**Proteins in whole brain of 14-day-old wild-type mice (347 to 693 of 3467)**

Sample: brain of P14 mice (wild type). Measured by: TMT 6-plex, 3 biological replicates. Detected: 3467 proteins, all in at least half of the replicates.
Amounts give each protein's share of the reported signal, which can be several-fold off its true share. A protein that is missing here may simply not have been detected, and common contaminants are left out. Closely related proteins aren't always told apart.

347. Madd MAP kinase-activating death domain protein; 0.065%
348. Rpl6 Large ribosomal subunit protein eL6; 0.065%
349. Cct7 T-complex protein 1 subunit eta; 0.065%
350. Atp2b4 Plasma membrane calcium-transporting ATPase 4; 0.064%
351. Rpl13 Large ribosomal subunit protein eL13; 0.064%
352. Brsk1 Serine/threonine-protein kinase BRSK1; 0.064%
353. Usp5 Ubiquitin carboxyl-terminal hydrolase 5; 0.064%
354. Anp32a Acidic leucine-rich nuclear phosphoprotein 32 family member A; 0.064%
355. Snap91 Clathrin coat assembly protein AP180; 0.064%
356. Napb Beta-soluble NSF attachment protein; 0.064%
357. Thop1 Thimet oligopeptidase; 0.064%
358. Phyhipl Phytanoyl-CoA hydroxylase-interacting protein-like; 0.063%
359. Prrc2c Protein PRRC2C; 0.063%
360. Hnrnpc Heterogeneous nuclear ribonucleoproteins C1/C2; 0.063%
361. Aldh2 Aldehyde dehydrogenase, mitochondrial; 0.063%
362. Acsl6 Long-chain-fatty-acid--CoA ligase 6; 0.063%
363. Rps19 Small ribosomal subunit protein eS19; 0.062%
364. Csde1 Cold shock domain-containing protein E1; 0.062%
365. Ywhaq 14-3-3 protein theta; 0.062%
366. Tceal5 Transcription elongation factor A protein-like 5; 0.062%
367. Mpp2 MAGUK p55 subfamily member 2; 0.062%
368. Atp6v1e1 V-type proton ATPase subunit E 1; 0.062%
369. Rps9 Small ribosomal subunit protein uS4; 0.062%
370. Mink1 Misshapen-like kinase 1; 0.061%
371. Thrap3 Thyroid hormone receptor-associated protein 3; 0.061%
372. Pdhb Pyruvate dehydrogenase E1 component subunit beta, mitochondrial; 0.061%
373. Ktn1 Kinectin; 0.061%
374. Cox6b1 Cytochrome c oxidase subunit 6B1; 0.061%
375. Prep Prolyl endopeptidase; 0.061%
376. Appl1 DCC-interacting protein 13-alpha; 0.061%
377. Farp1 FERM, ARHGEF and pleckstrin domain-containing protein 1; 0.061%
378. Nfasc Neurofascin; 0.061%
379. Rpl7 Large ribosomal subunit protein uL30; 0.061%
380. Kif1a Kinesin-like protein KIF1A; 0.061%
381. Add1 Alpha-adducin; 0.061%
382. Bin1 Myc box-dependent-interacting protein 1; 0.06%
383. Anxa5 Annexin A5; 0.06%
384. Npm1 Nucleophosmin; 0.06%
385. Agap2 Arf-GAP with GTPase, ANK repeat and PH domain-containing protein 2; 0.06%
386. Pa2g4 Proliferation-associated protein 2G4; 0.06%
387. Cct2 T-complex protein 1 subunit beta; 0.06%
388. Septin3 Neuronal-specific septin-3; 0.06%
389. Prkcb Protein kinase C beta type; 0.06%
390. Clip1 CAP-Gly domain-containing linker protein 1; 0.059%
391. Tars1 Threonine--tRNA ligase 1, cytoplasmic; 0.059%
392. Aldh5a1 Succinate-semialdehyde dehydrogenase, mitochondrial; 0.059%
393. Rpl15 Large ribosomal subunit protein eL15; 0.059%
394. Uso1 General vesicular transport factor p115; 0.059%
395. Gpd1l Glycerol-3-phosphate dehydrogenase 1-like protein; 0.059%
396. Prkcsh Glucosidase 2 subunit beta; 0.059%
397. Wdr7 WD repeat-containing protein 7; 0.059%
398. Tubb2a Tubulin beta-2A chain; 0.059%
399. Atp5pb ATP synthase peripheral stalk subunit b, mitochondrial; 0.059%
400. Acaca Acetyl-CoA carboxylase 1; 0.058%
401. St13 Hsc70-interacting protein; 0.058%
402. Trim28 Transcription intermediary factor 1-beta; 0.058%
403. Plxna4 Plexin-A4; 0.058%
404. Cox5b Cytochrome c oxidase subunit 5B, mitochondrial; 0.058%
405. Stx1b Syntaxin-1B; 0.057%
406. Rpl13a Large ribosomal subunit protein uL13; 0.057%
407. Rac1/Rac2 Ras-related C3 botulinum toxin substrate 1; 0.057%
408. Nucb1 Nucleobindin-1; 0.057%
409. Gcn1 Stalled ribosome sensor GCN1; 0.057%
410. Grk2 Beta-adrenergic receptor kinase 1; 0.057%
411. Psmd6 26S proteasome non-ATPase regulatory subunit 6; 0.057%
412. Coro1c Coronin-1C; 0.057%
413. Tubb5 Tubulin beta-5 chain; 0.057%
414. Syne1 Nesprin-1; 0.057%
415. Psma6 Proteasome subunit alpha type-6; 0.057%
416. Tnr Tenascin-R; 0.057%
417. Ctnnb1 Catenin beta-1; 0.056%
418. Cltb Clathrin light chain B; 0.056%
419. Tmod2 Tropomodulin-2; 0.056%
420. Icam5 Intercellular adhesion molecule 5; 0.056%
421. Afdn Afadin; 0.056%
422. Exoc8 Exocyst complex component 8; 0.056%
423. Septin6 Septin-6; 0.056%
424. Kif21b Kinesin-like protein KIF21B; 0.056%
425. Gsk3b Glycogen synthase kinase-3 beta; 0.056%
426. Mia3 Transport and Golgi organization protein 1 homolog; 0.056%
427. Clta Clathrin light chain A; 0.056%
428. Dlg3 Disks large homolog 3; 0.055%
429. Atl1 Atlastin-1; 0.055%
430. Ddx3x/D1Pas1 ATP-dependent RNA helicase DDX3X; 0.055%
431. Rps10 Small ribosomal subunit protein eS10; 0.055%
432. Rack1 Small ribosomal subunit protein RACK1; 0.055%
433. Cask Peripheral plasma membrane protein CASK; 0.055%
434. Ptprz1 Receptor-type tyrosine-protein phosphatase zeta; 0.055%
435. Ap3d1 AP-3 complex subunit delta-1; 0.055%
436. Ndufv1 NADH dehydrogenase [ubiquinone] flavoprotein 1, mitochondrial; 0.055%
437. Nln Neurolysin, mitochondrial; 0.055%
438. Prpf8 Pre-mRNA-processing-splicing factor 8; 0.055%
439. Rtn3 Reticulon-3; 0.054%
440. Psip1 PC4 and SFRS1-interacting protein; 0.054%
441. Pde2a cGMP-dependent 3',5'-cyclic phosphodiesterase; 0.054%
442. Ncam2 Neural cell adhesion molecule 2; 0.054%
443. Oxr1 Oxidation resistance protein 1; 0.054%
444. Akap12 A-kinase anchor protein 12; 0.054%
445. Fabp5 Fatty acid-binding protein 5; 0.054%
446. Slc25a22 Mitochondrial glutamate carrier 1; 0.053%
447. Pgm2l1 Glucose 1,6-bisphosphate synthase; 0.053%
448. Uqcrfs1 Cytochrome b-c1 complex subunit Rieske, mitochondrial; 0.053%
449. Scrn1 Secernin-1; 0.053%
450. Msn Moesin; 0.053%
451. Eef1a2 Elongation factor 1-alpha 2; 0.053%
452. Rala Ras-related protein Ral-A; 0.053%
453. Cars1 Cysteine--tRNA ligase, cytoplasmic; 0.053%
454. Pacs1 Phosphofurin acidic cluster sorting protein 1; 0.053%
455. Epha4 Ephrin type-A receptor 4; 0.053%
456. Rpl8 Large ribosomal subunit protein uL2; 0.053%
457. Rars1 Arginine--tRNA ligase, cytoplasmic; 0.053%
458. Myo1b Unconventional myosin-Ib; 0.053%
459. Gars1 Glycine--tRNA ligase; 0.053%
460. Slc25a12 Electrogenic aspartate/glutamate antiporter SLC25A12, mitochondrial; 0.053%
461. Rps15a Small ribosomal subunit protein uS8; 0.052%
462. Gspt1 Eukaryotic peptide chain release factor GTP-binding subunit ERF3A; 0.052%
463. Srsf1 Serine/arginine-rich splicing factor 1; 0.052%
464. Gabra1 Gamma-aminobutyric acid receptor subunit alpha-1; 0.052%
465. Efhd2 EF-hand domain-containing protein D2; 0.052%
466. Ptpn11 Tyrosine-protein phosphatase non-receptor type 11; 0.052%
467. Ak1 Adenylate kinase isoenzyme 1; 0.052%
468. Dars1 Aspartate--tRNA ligase, cytoplasmic; 0.052%
469. Letm1 Mitochondrial proton/calcium exchanger protein; 0.052%
470. Kif2a Kinesin-like protein KIF2A; 0.052%
471. Lgi1 Leucine-rich glioma-inactivated protein 1; 0.052%
472. Hist2h2aa1/H2ac20/H2ac21 Histone H2A type 2-A; 0.052%
473. Ccdc88a Girdin; 0.052%
474. Psmc1 26S proteasome regulatory subunit 4; 0.051%
475. Paics Bifunctional phosphoribosylaminoimidazole carboxylase/phosphoribosylaminoimidazole succinocarboxamide synthetase; 0.051%
476. Vdac2 Non-selective voltage-gated ion channel VDAC2; 0.051%
477. Sec31a Protein transport protein Sec31A; 0.051%
478. Copa Coatomer subunit alpha; 0.051%
479. Phb1 Prohibitin 1; 0.051%
480. Prkar2b cAMP-dependent protein kinase type II-beta regulatory subunit; 0.051%
481. Hnrnpa3 Heterogeneous nuclear ribonucleoprotein A3; 0.051%
482. Bdh1 D-beta-hydroxybutyrate dehydrogenase, mitochondrial; 0.05%
483. Hectd4 HECT domain E3 ubiquitin protein ligase 4; 0.05%
484. Gnaq Guanine nucleotide-binding protein G(q) subunit alpha; 0.05%
485. Rps8 Small ribosomal subunit protein eS8; 0.05%
486. Map1s Microtubule-associated protein 1S; 0.05%
487. Araf Serine/threonine-protein kinase A-Raf; 0.05%
488. Safb Scaffold attachment factor B1; 0.05%
489. Mark2 Serine/threonine-protein kinase MARK2; 0.05%
490. Hpca Neuron-specific calcium-binding protein hippocalcin; 0.05%
491. Lztfl1 Leucine zipper transcription factor-like protein 1; 0.05%
492. Hnrnpul2 Heterogeneous nuclear ribonucleoprotein U-like protein 2; 0.05%
493. Apoe Apolipoprotein E; 0.05%
494. Gls Glutaminase kidney isoform, mitochondrial; 0.05%
495. Serbp1 SERPINE1 mRNA-binding protein 1; 0.05%
496. Hnrnpdl Heterogeneous nuclear ribonucleoprotein D-like; 0.05%
497. Ezr Ezrin; 0.05%
498. Ckap5 Cytoskeleton-associated protein 5; 0.05%
499. Pebp1 Phosphatidylethanolamine-binding protein 1; 0.05%
500. Atp2b3 Calcium-transporting ATPase; 0.049%
501. Rab6a Ras-related protein Rab-6A; 0.049%
502. Psmc4 26S proteasome regulatory subunit 6B; 0.049%
503. Psmd3 26S proteasome non-ATPase regulatory subunit 3; 0.049%
504. Dlg1 Disks large homolog 1; 0.049%
505. Rps4x Small ribosomal subunit protein eS4; 0.049%
506. Psmd13 26S proteasome non-ATPase regulatory subunit 13; 0.049%
507. Chchd3 MICOS complex subunit Mic19; 0.049%
508. Arpc1a Actin-related protein 2/3 complex subunit 1A; 0.049%
509. Unc13a Protein unc-13 homolog A; 0.049%
510. Pals2 Protein PALS2; 0.049%
511. Ctnnd2 Catenin delta-2; 0.049%
512. Ppp2r2a Serine/threonine-protein phosphatase 2A 55 kDa regulatory subunit B alpha isoform; 0.049%
513. Nars1 Asparagine--tRNA ligase, cytoplasmic; 0.049%
514. Btbd8 BTB/POZ domain-containing protein 8; 0.049%
515. Arhgef7 Rho guanine nucleotide exchange factor 7; 0.049%
516. Zc2hc1a Zinc finger C2HC domain-containing protein 1A; 0.049%
517. Myef2 Myelin expression factor 2; 0.049%
518. Neo1 Neogenin; 0.049%
519. Rasal1 RasGAP-activating-like protein 1; 0.049%
520. Rhoa/Rhoc Transforming protein RhoA; 0.048%
521. Uqcrc1 Cytochrome b-c1 complex subunit 1, mitochondrial; 0.048%
522. Ndufa7 NADH dehydrogenase [ubiquinone] 1 alpha subcomplex subunit 7; 0.048%
523. Cxadr Coxsackievirus and adenovirus receptor homolog; 0.048%
524. Psmd2 26S proteasome non-ATPase regulatory subunit 2; 0.048%
525. Cul2 Cullin-2; 0.048%
526. Top2b DNA topoisomerase 2-beta; 0.048%
527. Prkca Protein kinase C alpha type; 0.048%
528. Ubap2l Ubiquitin-associated protein 2-like; 0.048%
529. Kif5b Kinesin-1 heavy chain; 0.048%
530. Prdx2 Peroxiredoxin-2; 0.048%
531. Gas7 Growth arrest-specific protein 7; 0.048%
532. Gsn Gelsolin; 0.048%
533. Rpl5 Large ribosomal subunit protein uL18; 0.048%
534. Psmc3 26S proteasome regulatory subunit 6A; 0.048%
535. Pdcd6ip Programmed cell death 6-interacting protein; 0.048%
536. Atxn2l Ataxin-2-like protein; 0.048%
537. Pcbp3 Poly(rC)-binding protein 3; 0.048%
538. Psap Prosaposin; 0.047%
539. Snx2 Sorting nexin-2; 0.047%
540. Ppm1a Protein phosphatase 1A; 0.047%
541. Acot7 Cytosolic acyl coenzyme A thioester hydrolase; 0.047%
542. Tfrc Transferrin receptor protein 1; 0.047%
543. Tppp Tubulin polymerization-promoting protein; 0.047%
544. Ssb Lupus La protein homolog; 0.047%
545. Cadm2 Cell adhesion molecule 2; 0.047%
546. Tln1 Talin-1; 0.047%
547. Rpl28 Large ribosomal subunit protein eL28; 0.047%
548. Rpl7a Large ribosomal subunit protein eL8; 0.047%
549. Eif2s1 Eukaryotic translation initiation factor 2 subunit 1; 0.047%
550. Psma3 Proteasome subunit alpha type-3; 0.047%
551. Rras2 Ras-related protein R-Ras2; 0.047%
552. Rps16 Small ribosomal subunit protein uS9; 0.047%
553. Add2 Beta-adducin; 0.047%
554. Rpl34 Large ribosomal subunit protein eL34; 0.047%
555. Dip2b Disco-interacting protein 2 homolog B; 0.047%
556. Rab14 Ras-related protein Rab-14; 0.046%
557. Lmnb2 Lamin-B2; 0.046%
558. Actr1a Alpha-centractin; 0.046%
559. Aak1 AP2-associated protein kinase 1; 0.046%
560. Rpl24 Large ribosomal subunit protein eL24; 0.046%
561. Tpp2 Tripeptidyl-peptidase 2; 0.046%
562. Macroh2a2 Core histone macro-H2A.2; 0.046%
563. Cst3 Cystatin-C; 0.046%
564. Rab3a Ras-related protein Rab-3A; 0.046%
565. Hmgb1 High mobility group protein B1; 0.046%
566. Atp1b2 Sodium/potassium-transporting ATPase subunit beta-2; 0.046%
567. Wars1 Tryptophan--tRNA ligase, cytoplasmic; 0.046%
568. Mbp Myelin basic protein; 0.046%
569. Lta4h Leukotriene A-4 hydrolase; 0.045%
570. Vars1 Valine--tRNA ligase; 0.045%
571. Lsamp Limbic system-associated membrane protein; 0.045%
572. Pcdh1 Protocadherin 1; 0.045%
573. Dlat Dihydrolipoyllysine-residue acetyltransferase component of pyruvate dehydrogenase complex, mitochondrial; 0.045%
574. Gng2 Guanine nucleotide-binding protein G(I)/G(S)/G(O) subunit gamma-2; 0.045%
575. Nrxn2 Neurexin-2; 0.045%
576. Eif4h Eukaryotic translation initiation factor 4H; 0.045%
577. Slc4a10 Sodium-driven chloride bicarbonate exchanger; 0.045%
578. Bsg Basigin; 0.045%
579. Syp Synaptophysin; 0.045%
580. Sod2 Superoxide dismutase [Mn], mitochondrial; 0.045%
581. Actr2 Actin-related protein 2; 0.045%
582. Map7d1 MAP7 domain-containing protein 1; 0.045%
583. Hgs Hepatocyte growth factor-regulated tyrosine kinase substrate; 0.045%
584. Asrgl1 Isoaspartyl peptidase/L-asparaginase; 0.045%
585. Prkaca cAMP-dependent protein kinase catalytic subunit alpha; 0.045%
586. Snx6 Sorting nexin-6; 0.044%
587. Ilf3 Interleukin enhancer-binding factor 3; 0.044%
588. Grb2 Growth factor receptor-bound protein 2; 0.044%
589. Ahsa1 Activator of 90 kDa heat shock protein ATPase homolog 1; 0.044%
590. Scp2 Sterol carrier protein 2; 0.044%
591. Slc4a4 Electrogenic sodium bicarbonate cotransporter 1; 0.044%
592. Hadha Trifunctional enzyme subunit alpha, mitochondrial; 0.044%
593. Ppid Peptidyl-prolyl cis-trans isomerase D; 0.044%
594. Xpnpep1 Xaa-Pro aminopeptidase 1; 0.044%
595. Sfxn3 Sideroflexin-3; 0.044%
596. Abce1 ATP-binding cassette sub-family E member 1; 0.044%
597. Kpnb1 Importin subunit beta-1; 0.044%
598. Dcx Neuronal migration protein doublecortin; 0.044%
599. Rps18 Small ribosomal subunit protein uS13; 0.044%
600. Ddah1 N(G),N(G)-dimethylarginine dimethylaminohydrolase 1; 0.044%
601. Psma4 Proteasome subunit alpha type-4; 0.044%
602. Nsfl1c NSFL1 cofactor p47; 0.044%
603. Actn1 F-actin cross-linking protein; 0.044%
604. Glod4 Glyoxalase domain-containing protein 4; 0.044%
605. Nudc Nuclear migration protein nudC; 0.044%
606. Dpp6 A-type potassium channel modulatory protein DPP6; 0.044%
607. Exoc2 Exocyst complex component 2; 0.044%
608. Ndufa9 NADH dehydrogenase [ubiquinone] 1 alpha subcomplex subunit 9, mitochondrial; 0.043%
609. Ykt6 Synaptobrevin homolog YKT6; 0.043%
610. Ndufa10 NADH dehydrogenase [ubiquinone] 1 alpha subcomplex subunit 10, mitochondrial; 0.043%
611. Por NADPH--cytochrome P450 reductase; 0.043%
612. Negr1 Neuronal growth regulator 1; 0.043%
613. Farsb Phenylalanine--tRNA ligase beta subunit; 0.043%
614. Purb Transcriptional regulator protein Pur-beta; 0.043%
615. Fabp7 Fatty acid-binding protein, brain; 0.043%
616. Snrnp200 U5 small nuclear ribonucleoprotein 200 kDa helicase; 0.043%
617. Ppfia2 Liprin-alpha-2; 0.043%
618. Ryr2 Ryanodine receptor 2; 0.043%
619. Gsto1 Glutathione S-transferase omega-1; 0.043%
620. Spag9 C-Jun-amino-terminal kinase-interacting protein 4; 0.043%
621. Dync1li2 Cytoplasmic dynein 1 light intermediate chain 2; 0.043%
622. Akr1b1 Aldo-keto reductase family 1 member B1; 0.042%
623. Ganab Neutral alpha-glucosidase AB; 0.042%
624. Upf1 Regulator of nonsense transcripts 1; 0.042%
625. Prkar1a cAMP-dependent protein kinase type I-alpha regulatory subunit; 0.042%
626. Camsap1 Calmodulin-regulated spectrin-associated protein 1; 0.042%
627. Srgap3 SLIT-ROBO Rho GTPase-activating protein 3; 0.042%
628. Ppp5c Serine/threonine-protein phosphatase 5; 0.042%
629. Eif2s3x/Eif2s3y Eukaryotic translation initiation factor 2 subunit 3, X-linked; 0.042%
630. Raly RNA-binding protein Raly; 0.042%
631. Nefh Neurofilament heavy polypeptide; 0.042%
632. G6pdx Glucose-6-phosphate 1-dehydrogenase X; 0.042%
633. Cnot1 CCR4-NOT transcription complex subunit 1; 0.042%
634. Rpl26 Large ribosomal subunit protein uL24; 0.042%
635. Skp1 S-phase kinase-associated protein 1; 0.042%
636. Ngef Ephexin-1; 0.042%
637. Srrt Serrate RNA effector molecule homolog; 0.042%
638. Cacna1e Voltage-dependent R-type calcium channel subunit alpha-1E; 0.042%
639. Cap2 Adenylyl cyclase-associated protein 2; 0.042%
640. Hnrnpa1 Heterogeneous nuclear ribonucleoprotein A1; 0.042%
641. Ipo9 Importin-9; 0.042%
642. Cnksr2 Connector enhancer of kinase suppressor of ras 2; 0.042%
643. Pip4k2b Phosphatidylinositol 5-phosphate 4-kinase type-2 beta; 0.042%
644. Gria3 Glutamate receptor; 0.042%
645. Tubb4a Tubulin beta-4A chain; 0.041%
646. Cycs Cytochrome c, somatic; 0.041%
647. Myl6 Myosin light polypeptide 6; 0.041%
648. Sars1 Serine--tRNA ligase, cytoplasmic; 0.041%
649. Hyou1 Hypoxia up-regulated protein 1; 0.041%
650. Srgap2 SLIT-ROBO Rho GTPase-activating protein 2; 0.041%
651. Hmgcs1 Hydroxymethylglutaryl-CoA synthase, cytoplasmic; 0.041%
652. Gnai1 Guanine nucleotide-binding protein G(i) subunit alpha-1; 0.041%
653. Rpl12 Large ribosomal subunit protein uL11; 0.041%
654. Slc8a1 Sodium/calcium exchanger 1; 0.041%
655. Tbcb Tubulin-folding cofactor B; 0.041%
656. Kctd16 BTB/POZ domain-containing protein KCTD16; 0.041%
657. Rabgap1 Rab GTPase-activating protein 1; 0.041%
658. Bcan Brevican core protein; 0.041%
659. Ndufa4 Cytochrome c oxidase subunit NDUFA4; 0.041%
660. Pcp4 Calmodulin regulator protein PCP4; 0.041%
661. Ptms Parathymosin; 0.041%
662. Grin2b Glutamate receptor ionotropic, NMDA 2B; 0.041%
663. Pak1 Serine/threonine-protein kinase PAK 1; 0.041%
664. Bcas1 Breast carcinoma-amplified sequence 1 homolog; 0.041%
665. Psma1 Proteasome subunit alpha type-1; 0.041%
666. Cbx3 Chromobox protein homolog 3; 0.041%
667. Ahcy Adenosylhomocysteinase; 0.041%
668. Cap1 Adenylyl cyclase-associated protein 1; 0.04%
669. Ppp2r5d Serine/threonine-protein phosphatase 2A 56 kDa regulatory subunit; 0.04%
670. Tnks1bp1 182 kDa tankyrase-1-binding protein; 0.04%
671. Akap7 A-kinase anchor protein 7 isoform alpha; 0.04%
672. Rpl10/Rpl10l Large ribosomal subunit protein uL16; 0.04%
673. Elob Elongin-B; 0.04%
674. Rpl18a Large ribosomal subunit protein eL20; 0.04%
675. Gpm6b Neuronal membrane glycoprotein M6-b; 0.04%
676. Mical3 [F-actin]-monooxygenase MICAL3; 0.04%
677. Prex1 Phosphatidylinositol 3,4,5-trisphosphate-dependent Rac exchanger 1 protein; 0.04%
678. Marcksl1 MARCKS-related protein; 0.04%
679. Vps35 Vacuolar protein sorting-associated protein 35; 0.04%
680. Xpo1 Exportin-1; 0.04%
681. Grm5 Metabotropic glutamate receptor 5; 0.04%
682. Homer1 Homer protein homolog 1; 0.04%
683. Hars1 Histidine--tRNA ligase, cytoplasmic; 0.04%
684. Irgq Immunity-related GTPase family Q protein; 0.04%
685. Ensa Alpha-endosulfine; 0.04%
686. Eef1d Elongation factor 1-delta; 0.04%
687. Acsbg1 Long-chain-fatty-acid--CoA ligase ACSBG1; 0.039%
688. Rhob Rho-related GTP-binding protein RhoB; 0.039%
689. Rtcb RNA-splicing ligase RtcB homolog; 0.039%
690. Srp72 Signal recognition particle subunit SRP72; 0.039%
691. Ppp1ca Serine/threonine-protein phosphatase PP1-alpha catalytic subunit; 0.039%
692. Slc8a2 Sodium/calcium exchanger 2; 0.039%
693. Psma7 Proteasome subunit alpha type-7; 0.039%